== Homo sapiens PAQR9 – Membrane progestin receptor epsilon [Q6ZVX9] ==

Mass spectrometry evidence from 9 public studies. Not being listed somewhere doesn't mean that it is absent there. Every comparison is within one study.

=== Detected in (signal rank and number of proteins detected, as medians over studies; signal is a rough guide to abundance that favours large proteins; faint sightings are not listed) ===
• sperm: rank 3300 of 5000 (3 studies, 2500 to 4800)
• HepG2 cells: rank 4600 of 7400 (2 studies, 4500 to 4600)

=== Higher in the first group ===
• human HEK293 cells; ATP5F1B knockout vs wild type: quantified only in ATP5F1B KO (n=3)
• human Huh7 hepatoma cells; MERS-CoV infection (24 h) vs mock: 1.3x (n=3)
• human hiPSC-derived Ngn2-induced neurons vs human hiPSCs; Ngn2-induced neurons (18 days) vs hiPSCs: 4.6x (n=2)

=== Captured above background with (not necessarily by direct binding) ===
• anti-FLAG pull-downs from human Huh7 cells expressing FLAG-tagged dengue virus envelope protein; wild-type envelope pull-down vs control pull-down: quantified only in Huh7 WT E (n=3)
• anti-FLAG pull-downs from human Huh7 cells expressing FLAG-tagged dengue virus envelope protein; E273T envelope pull-down vs control pull-down: quantified only in Huh7 E273T (n=3)